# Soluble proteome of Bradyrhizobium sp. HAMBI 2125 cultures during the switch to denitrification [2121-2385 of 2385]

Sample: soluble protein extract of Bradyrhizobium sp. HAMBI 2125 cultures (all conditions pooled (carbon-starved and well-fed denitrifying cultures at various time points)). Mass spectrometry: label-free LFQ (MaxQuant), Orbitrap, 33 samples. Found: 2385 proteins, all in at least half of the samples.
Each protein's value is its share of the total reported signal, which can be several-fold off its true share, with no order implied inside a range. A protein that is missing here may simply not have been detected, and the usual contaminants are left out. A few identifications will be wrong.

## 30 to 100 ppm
Id,Protein name
376.73.peg.1020_1,Two-component oxygen-sensor histidine kinase FixL
376.73.peg.1076_1,"Two-component transcriptional response regulator, LuxR family"
376.73.peg.1218_1,Glycerophosphoryl diester phosphodiesterase (EC 3.1.4.46)
376.73.peg.1308_1,hypothetical protein
376.73.peg.1804_1,Putative glycosyl transferase
376.73.peg.1825_1,hypothetical protein
376.73.peg.1827_1,Putative oxidoreductase
376.73.peg.2057_1,Hydroxymethylglutaryl-CoA lyase (EC 4.1.3.4)
376.73.peg.2063_1,"TRAP dicarboxylate transporter, DctM subunit, unknown substrate 4"
376.73.peg.2208_1,MBL-fold metallo-hydrolase superfamily
376.73.peg.2270_1,"ABC transporter, substrate-binding protein (cluster 11, riboflavin/purine nucleoside/unknown)"
376.73.peg.2290_1,Oxidoreductase
376.73.peg.2332_1,Coenzyme PQQ synthesis protein E
376.73.peg.2333_1,Proline iminopeptidase (EC 3.4.11.5)
376.73.peg.2466_1,hypothetical protein
376.73.peg.2665_1,Inner membrane protein YqiK
376.73.peg.2707_1,Protease HtpX homolog
376.73.peg.2728_1,Enoyl-CoA hydratase (EC 4.2.1.17) / 3-hydroxyacyl-CoA dehydrogenase (EC 1.1.1.35) / 3-hydroxybutyryl-CoA epimerase (EC 5.1.2.3)
376.73.peg.2729_1,3-ketoacyl-CoA thiolase (EC 2.3.1.16) @ Acetyl-CoA acetyltransferase (EC 2.3.1.9)
376.73.peg.2813_1,hypothetical protein
376.73.peg.2858_1,Urease gamma subunit (EC 3.5.1.5)
376.73.peg.2899_1,hypothetical protein
376.73.peg.2906_1,hypothetical protein
376.73.peg.3011_1,"3-carboxy-cis,cis-muconate cycloisomerase (EC 5.5.1.2)"
376.73.peg.3055_1,MBL-fold metallo-hydrolase superfamily
376.73.peg.3084_1,
376.73.peg.3225_1,Ammonium transporter
376.73.peg.3310_1,Uncharacterized protein DUF983 associated with cytochrome c oxidase
376.73.peg.3387_1,Methyl-accepting chemotaxis protein
376.73.peg.33_1,5-methyltetrahydropteroyltriglutamate--homocysteine methyltransferase (EC 2.1.1.14)
376.73.peg.3484_1,Thiamine-monophosphate kinase (EC 2.7.4.16)
376.73.peg.3550_1,"ABC-type amino acid transport/signal transduction system, periplasmic component/domain"
376.73.peg.3616_1,RNA polymerase ECF-type sigma factor
376.73.peg.3652_1,Squalene synthase (EC 2.5.1.21)
376.73.peg.3743_1,Acyl-CoA dehydrogenase
376.73.peg.3806_1,Glutamate-ammonia-ligase adenylyltransferase (EC 2.7.7.42)
376.73.peg.3934_1,Enoyl-CoA hydratase (EC 4.2.1.17)
376.73.peg.4245_1,Putative cytochrome P450 hydroxylase
376.73.peg.4289_1,Bll4831 protein
376.73.peg.4444_1,"ABC transporter, substrate-binding protein (cluster 1, maltose/g3p/polyamine/iron)"
376.73.peg.4607_1,hypothetical protein
376.73.peg.4620_1,FIG061771: ATP-dependent nuclease subunit A
376.73.peg.4704_1,Protein lysine acetyltransferase Pat (EC 2.3.1.-)
376.73.peg.4713_1,cAMP-binding proteins - catabolite gene activator and regulatory subunit of cAMP-dependent protein kinases
376.73.peg.4745_1,"ABC transporter, substrate-binding protein (cluster 7, di-/tri-carboxylate)"
376.73.peg.474_1,"Putative periplasmic protein YibQ, distant homology with nucleoside diphosphatase and polysaccharide deacetylase"
376.73.peg.4781_1,"cysteine rich repeat domain protein, putative"
376.73.peg.4783_1,ATP-dependent DNA helicase UvrD/PcrA (EC 3.6.4.12)
376.73.peg.4807_1,Putative cytochrome P450 hydroxylase
376.73.peg.4836_1,Nucleotide sugar epimerase
376.73.peg.4877_1,3-hydroxyisobutyrate dehydrogenase family protein
376.73.peg.4884_1,3-hydroxybutyryl-CoA dehydrogenase (EC 1.1.1.157)
376.73.peg.4889_1,"Oxidoreductase, short-chain dehydrogenase/reductase family (EC 1.1.1.-)"
376.73.peg.4918_1,Potassium efflux system KefA protein / Small-conductance mechanosensitive channel
376.73.peg.4924_1,Penicillin-insensitive murein endopeptidase
376.73.peg.4965_1,Homoserine O-acetyltransferase (EC 2.3.1.31)
376.73.peg.5071_1,MutT/Nudix family protein
376.73.peg.5103_1,Long-chain-fatty-acid--CoA ligase (EC 6.2.1.3)
376.73.peg.5118_1,Octanoate-[acyl-carrier-protein]-protein-N-octanoyltransferase (EC 2.3.1.181)
376.73.peg.5211_1,BUG/TctC family periplasmic protein
376.73.peg.5226_1,Long-chain-fatty-acid--CoA ligase (EC 6.2.1.3)
376.73.peg.5300_1,hypothetical protein
376.73.peg.5309_1,hypothetical protein
376.73.peg.540_1,hypothetical protein
376.73.peg.5696_1,Uncharacterized Nudix hydrolase NudL
376.73.peg.5778_1,Holo-[acyl-carrier-protein] synthase (EC 2.7.8.7)
376.73.peg.5906_1,Two-component system sensor histidine kinase
376.73.peg.5920_1,hypothetical protein
376.73.peg.5954_1,"Two-component transcriptional response regulator, LuxR family"
376.73.peg.6021_1,Nucleoside triphosphate pyrophosphohydrolase MazG (EC 3.6.1.8)
376.73.peg.6036_1,Nitrogen regulation protein NtrB (EC 2.7.13.3)
376.73.peg.6088_1,Two-component system sensor histidine kinase/response regulator hybrid
376.73.peg.6107_1,Glycerophosphoryl diester phosphodiesterase (EC 3.1.4.46)
376.73.peg.625_1,hypothetical protein
376.73.peg.6363_1,Transcription-repair coupling factor
376.73.peg.6385_1,"Cob(I)alamin adenosyltransferase (EC 2.5.1.17) @ Cob(I)alamin adenosyltransferase (EC 2.5.1.17), clustered with cobalamin synthesis"
376.73.peg.6643_1,tRNA threonylcarbamoyladenosine biosynthesis protein TsaB
376.73.peg.6680_1,S-adenosylmethionine:tRNA ribosyltransferase-isomerase (EC 2.4.99.17)
376.73.peg.6686_1,Kup system potassium uptake protein
376.73.peg.6784_1,Bis(5-nucleosyl)-tetraphosphatase (asymmetrical) (EC 3.6.1.17)
376.73.peg.6794_1,hypothetical protein
376.73.peg.6920_1,FIG026765: hypothetical protein
376.73.peg.6940_1,Hydroxypyruvate isomerase (EC 5.3.1.22)
376.73.peg.6943_1,hypothetical protein
376.73.peg.7053_1,"2-hydroxy-6-oxo-6-phenylhexa-2,4-dienoate hydrolase (EC 3.7.1.-)"
376.73.peg.7440_1,Acyl-CoA dehydrogenase family protein
376.73.peg.7455_1,hypothetical protein
376.73.peg.7576_1,tRNA pseudouridine(38-40) synthase (EC 5.4.99.12)
376.73.peg.7773_1,Protein of unknown function DUF374
376.73.peg.783_1,Flagellar motor rotation protein MotA
376.73.peg.8031_1,RNA polymerase ECF-type sigma factor
376.73.peg.8098_1,Putative oxidoreductase
376.73.peg.8130_1,hypothetical protein
376.73.peg.819_1,putative alcohol dehydrogenase
376.73.peg.8409_1,Antibiotic biosynthesis monooxygenase

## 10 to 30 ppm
Gene or accession,Protein name
376.73.peg.1028_1,Putative glycosyl transferase
376.73.peg.1033_1,3-oxoacyl-[acyl-carrier protein] reductase
376.73.peg.1446_1,Toxin HigB / Protein kinase domain of HipA
376.73.peg.161_1,hypothetical protein
376.73.peg.164_1,hypothetical protein
376.73.peg.1734_1,3-hydroxyisobutyrate dehydrogenase family protein
376.73.peg.1764_1,Ferrichrome-iron receptor
376.73.peg.1798_1,"CDP-glucose 4,6-dehydratase (EC 4.2.1.45)"
376.73.peg.1805_1,Putative N-acetylgalactosaminyl-diphosphoundecaprenol glucuronosyltransferase
376.73.peg.194_1,hypothetical protein
376.73.peg.2007_1,putative membrane protein
376.73.peg.2059_1,"TRAP-type C4-dicarboxylate transport system, periplasmic component"
376.73.peg.2101_1,Coenzyme A transferase
376.73.peg.2119_1,"Transcriptional regulator, MarR family"
376.73.peg.2203_1,"ABC transporter, ATP-binding protein (cluster 10, nitrate/sulfonate/bicarbonate)"
376.73.peg.2227_1,"Transcriptional regulator, LysR family"
376.73.peg.2243_1,hypothetical protein
376.73.peg.2253_1,"Transcriptional regulator, MarR family"
376.73.peg.2287_1,"TRAP-type C4-dicarboxylate transport system, periplasmic component"
376.73.peg.2331_1,Coenzyme PQQ synthesis protein D
376.73.peg.2337_1,"2-oxoglutarate/2-oxoacid ferredoxin oxidoreductase, beta subunit (EC 1.2.7.-)"
376.73.peg.2382_1,hypothetical protein
376.73.peg.2383_1,Acyl-CoA dehydrogenase
376.73.peg.2473_1,Adenylate cyclase (EC 4.6.1.1)
376.73.peg.2482_1,"ABC transporter, ATP-binding protein (cluster 5, nickel/peptides/opines)"
376.73.peg.2487_1,hypothetical protein
376.73.peg.2495_1,Polyhydroxyalkanoic acid synthase
376.73.peg.2498_1,hypothetical protein
376.73.peg.2583_1,Sodium/hydrogen exchanger family protein
376.73.peg.2738_1,hypothetical protein
376.73.peg.2799_1,"Transcriptional regulator, AsnC family"
376.73.peg.282_1,hypothetical protein
376.73.peg.2866_1,"Transcriptional regulator, AcrR family"
376.73.peg.2878_1,Sulfate adenylyltransferase subunit 2 (EC 2.7.7.4)
376.73.peg.2924_1,hypothetical protein
376.73.peg.2929_1,Phosphoenolpyruvate carboxylase (EC 4.1.1.31)
376.73.peg.294_1,
376.73.peg.2961_1,Protein containing domains DUF403
376.73.peg.3040_1,probable acid-CoA ligase
376.73.peg.3043_1,"RND efflux system, inner membrane transporter"
376.73.peg.3141_1,23S rRNA (adenine(2030)-N(6))-methyltransferase (EC 2.1.1.266)
376.73.peg.3163_1,Prolipoprotein diacylglyceryl transferase
376.73.peg.3200_1,Uncharacterized MFS-type transporter
376.73.peg.3298_1,hypothetical protein
376.73.peg.3416_1,hypothetical protein
376.73.peg.3427_1,hypothetical protein
376.73.peg.3480_1,Diaminohydroxyphosphoribosylaminopyrimidine deaminase (EC 3.5.4.26) / 5-amino-6-(5-phosphoribosylamino)uracil reductase (EC 1.1.1.193)
376.73.peg.3507_1,hypothetical protein
376.73.peg.3585_1,Cobalt-zinc-cadmium resistance protein CzcA
376.73.peg.3755_1,3-ketoacyl-CoA thiolase (EC 2.3.1.16) @ Acetyl-CoA acetyltransferase (EC 2.3.1.9)
376.73.peg.3768_1,Aldehyde dehydrogenase (EC 1.2.1.3)
376.73.peg.3860_1,Luciferase-like
376.73.peg.3911_1,Methionine biosynthesis protein MetW
376.73.peg.3942_1,hypothetical protein
376.73.peg.3944_1,Proteins incorrectly called adenylate cyclase
376.73.peg.3996_1,Putative reductase
376.73.peg.4206_1,InterPro IPR005806 COGs COG2146
376.73.peg.4226_1,"ABC transporter, ATP-binding protein 2 (cluster 4, leucine/isoleucine/valine/benzoate)"
376.73.peg.4335_1,"Acyl-CoA dehydrogenase, long-chain specific (EC 1.3.8.8)"
376.73.peg.4364_1,Mg(2+)-transport-ATPase-associated protein MgtC
376.73.peg.4374_1,Oxidoreductase
376.73.peg.4416_1,hypothetical protein
376.73.peg.4419_1,hypothetical protein
376.73.peg.4484_1,Two-component system sensor histidine kinase
376.73.peg.4487_1,hypothetical protein
376.73.peg.4496_1,DNA polymerase III alpha subunit (EC 2.7.7.7)
376.73.peg.4550_1,putative cytochrome P450
376.73.peg.4688_1,"Periplasmic thiol:disulfide oxidoreductase DsbB, required for DsbA reoxidation"
376.73.peg.4720_1,"Hypothetical ABC transport system, periplasmic component"
376.73.peg.4738_1,"TRAP-type C4-dicarboxylate transport system, periplasmic component"
376.73.peg.4785_1,Acyl-CoA thioesterase
376.73.peg.4839_1,UDP-glucose 4-epimerase (EC 5.1.3.2)
376.73.peg.4886_1,Acyl-coenzyme A synthetases/AMP-(fatty) acid ligases
376.73.peg.488_1,Acyl dehydratase
376.73.peg.4903_1,Methyl-accepting chemotaxis sensor/transducer protein
376.73.peg.4914_1,UPF0758 family protein
376.73.peg.4919_1,K(+)/H(+) antiporter NhaP2
376.73.peg.4939_1,P-hydroxybenzoate hydroxylase (EC 1.14.13.2)
376.73.peg.501_1,hypothetical protein
376.73.peg.5024_1,16S rRNA (cytosine(1402)-N(4))-methyltransferase (EC 2.1.1.199)
376.73.peg.5026_1,N-acetylmuramoyl-L-alanine amidase (EC 3.5.1.28)
376.73.peg.5083_1,Branched-chain amino acid transport ATP-binding protein LivF (TC 3.A.1.4.1)
376.73.peg.511_1,hypothetical protein
376.73.peg.5184_1,DNA polymerase III delta prime subunit (EC 2.7.7.7)
376.73.peg.5217_1,Lysophospholipase L2 (EC 3.1.1.5)
376.73.peg.5258_1,Na+/H+ antiporter NhaD type
376.73.peg.5275_1,Methane monooxygenase regulatory protein B
376.73.peg.5277_1,Methane monooxygenase component C (EC 1.14.13.25)
376.73.peg.5284_1,"Branched-chain alpha-keto acid dehydrogenase, E1 component, alpha subunit (EC 1.2.4.4)"
376.73.peg.5302_1,Metal-dependent amidase/aminoacylase/carboxypeptidase
376.73.peg.5305_1,Putative isomerase
376.73.peg.5324_1,Enoyl-CoA hydratase (EC 4.2.1.17)
376.73.peg.5440_1,"Cytochrome c-type biogenesis protein CcmG/DsbE, thiol:disulfide oxidoreductase"
376.73.peg.5536_1,"Transcriptional regulator, MarR family"
376.73.peg.5589_1,Phosphoglycolate phosphatase
376.73.peg.5676_1,hypothetical protein
376.73.peg.5806_1,hypothetical protein
376.73.peg.5863_1,hypothetical protein
376.73.peg.5874_1,Putative stomatin/prohibitin-family membrane protease subunit aq_911
376.73.peg.5949_1,FIG00450155: hypothetical protein
376.73.peg.5999_1,hypothetical protein
376.73.peg.6019_1,"putative metal chaperone, involved in Fe-nitrile hydratase activation, GTPase of COG0523 family"
376.73.peg.6024_1,Ribosome LSU-associated GTP-binding protein HflX
376.73.peg.6084_1,Cyclic pyranopterin phosphate synthase (MoaA) (EC 4.1.99.18)
376.73.peg.6207_1,hypothetical protein
376.73.peg.6225_1,Acetylglutamate kinase (EC 2.7.2.8)
376.73.peg.6271_1,Putative oxidoreductase
376.73.peg.6387_1,L-threonine 3-O-phosphate decarboxylase (EC 4.1.1.81)
376.73.peg.6460_1,hypothetical protein
376.73.peg.6501_1,"dNTP triphosphohydrolase, broad substrate specificity"
376.73.peg.6663_1,Beta-lactamase class C-like and penicillin binding proteins (PBPs) superfamily
376.73.peg.6729_1,Adenylate cyclase (EC 4.6.1.1)
376.73.peg.6760_1,Xylulose kinase (EC 2.7.1.17)
376.73.peg.6815_1,"ABC transporter, ATP-binding protein (cluster 5, nickel/peptides/opines) / ABC transporter, ATP-binding protein (cluster 5, nickel/peptides/opines)"
376.73.peg.6826_1,Phytoene synthase (EC 2.5.1.32)
376.73.peg.6847_1,hypothetical protein
376.73.peg.6858_1,Universal stress protein UspA and related nucleotide-binding proteins
376.73.peg.6883_1,2-dehydropantoate 2-reductase (EC 1.1.1.169)
376.73.peg.6989_1,L-carnitine dehydratase/bile acid-inducible protein F
376.73.peg.6998_1,"Thiosulfate sulfurtransferase, rhodanese (EC 2.8.1.1)"
376.73.peg.7028_1,Arginine/lysine/ornithine decarboxylase
376.73.peg.7033_1,1-aminocyclopropane-1-carboxylate deaminase (EC 3.5.99.7)
376.73.peg.7042_1,hypothetical protein
376.73.peg.7084_1,hypothetical protein
376.73.peg.7145_1,hypothetical protein
376.73.peg.7174_1,tRNA (guanine(46)-N(7))-methyltransferase (EC 2.1.1.33)
376.73.peg.7217_1,Kynureninase (EC 3.7.1.3)
376.73.peg.7231_1,Methyl-accepting chemotaxis sensor/transducer protein
376.73.peg.7287_1,Periplasmic hemin-binding protein
376.73.peg.7301_1,"UDP-2,3-diacylglucosamine pyrophosphatase"
376.73.peg.7359_1,Two-component system sensor histidine kinase/response regulator hybrid
376.73.peg.736_1,Transcriptional regulatory protein
376.73.peg.737_1,"ABC transporter, substrate-binding protein (cluster 7, di-/tri-carboxylate)"
376.73.peg.7381_1,hypothetical protein
376.73.peg.7424_1,hypothetical protein
376.73.peg.7427_1,Thiazole synthase (EC 2.8.1.10)
376.73.peg.7434_1,Serine protease
376.73.peg.7454_1,hypothetical protein
376.73.peg.7580_1,"Pyridoxal-5-phosphate phosphatase (EC 3.1.3.74), Alphaproteobacterial type"
376.73.peg.762_1,Bipolar DNA helicase HerA
376.73.peg.7670_1,Phosphate regulon sensor protein PhoR (SphS) (EC 2.7.13.3)
376.73.peg.7707_1,Exodeoxyribonuclease VII large subunit (EC 3.1.11.6)
376.73.peg.770_1,hypothetical protein
376.73.peg.7802_1,Chemotaxis protein methyltransferase CheR (EC 2.1.1.80)
376.73.peg.7847_1,"Transcriptional regulator, MarR family"
376.73.peg.7859_1,"Transcriptional regulator, AcrR family"
376.73.peg.7931_1,MBL-fold metallo-hydrolase superfamily
376.73.peg.7990_1,"Uncharacterized protein Atu0170, clustered with phosphonate utilization"
376.73.peg.8053_1,"Oxidoreductase, aldo/keto reductase family"
376.73.peg.8080_1,Lignin beta-ether hydrolase
376.73.peg.8123_1,hypothetical protein
376.73.peg.8221_1,hypothetical protein
376.73.peg.8334_1,"2,3-dihydroxybenzoate-AMP ligase (EC 2.7.7.58)"
376.73.peg.8335_1,"ABC transporter, substrate-binding protein (cluster 5, nickel/peptides/opines)"
376.73.peg.8350_1,hypothetical protein
376.73.peg.8372_1,Adenylate cyclase (EC 4.6.1.1) / Guanylate cyclase (EC 4.6.1.2)
376.73.peg.8488_1,AsmA family protein
376.73.peg.8508_1,putative amidase
376.73.peg.8553_1,Signal transduction histidine kinase CheA / CheY-like domain

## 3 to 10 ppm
Id,Name
376.73.peg.1196_1,Uncharacterized protein ImpA
376.73.peg.1810_1,putative membrane protein
376.73.peg.1916_1,hypothetical protein
376.73.peg.4329_1,"Transcriptional regulator, AcrR family"
376.73.peg.4787_1,hypothetical protein
376.73.peg.5176_1,"TrapT dctQ-M fusion permease, dicarboxylate transport"
376.73.peg.5387_1,"Hemin ABC transporter, permease protein"
376.73.peg.5477_1,tRNA-5-carboxymethylaminomethyl-2-thiouridine(34) synthesis protein MnmE
376.73.peg.6253_1,Methyl-accepting chemotaxis sensor/transducer protein
376.73.peg.6944_1,Tripartite tricarboxylate transporter TctA family

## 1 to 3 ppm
Gene or accession,Name
376.73.peg.5868_1,"TRAP dicarboxylate transporter, DctQ subunit, unknown substrate 6"